**Rgs9bp (Regulator of G-protein signaling 9-binding protein), Mus musculus**

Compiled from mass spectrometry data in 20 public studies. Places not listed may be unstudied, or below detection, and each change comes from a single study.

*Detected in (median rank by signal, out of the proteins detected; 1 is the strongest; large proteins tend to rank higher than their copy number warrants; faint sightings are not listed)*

- retina  #670 of 3100 (15 studies, middle half 540 to 1100)
- neural retina  #1300 of 6200 (2 studies, 1000 to 1500)

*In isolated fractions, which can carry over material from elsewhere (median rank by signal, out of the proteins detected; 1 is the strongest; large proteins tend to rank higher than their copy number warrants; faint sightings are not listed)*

- retina photoreceptor segments, photoreceptor segments  #140 of 3000 (1 study)
- retina, membranes  #220 of 2600 (2 studies, 200 to 230)

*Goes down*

- neural retina of mice; AdipoR1 knockout vs wild type: 3.9x (n=6)
- retinas of adult C57BL/6J mice; Rho P23H/WT retinitis pigmentosa model vs wild type: 1.8x (n=8)
- retina of dark-reared C57BL/6J mice at about postnatal day 37; rd10 retinal degeneration vs wild type, both dark-reared: 2.6x (n=4)
- retinas of young adult C57BL/6J mice raised in the dark until P28 then in cyclic light; rd10 retinal degeneration vs wild type: quantified only in wild-type (n=6)
- retina of Oat mutant mouse line; Oat knockout vs heterozygous: 1.6x (n=4)

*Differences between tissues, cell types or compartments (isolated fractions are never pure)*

- Mus musculus; outer nuclear layer vs photoreceptor segments, in control mice: 23x lower (n=6)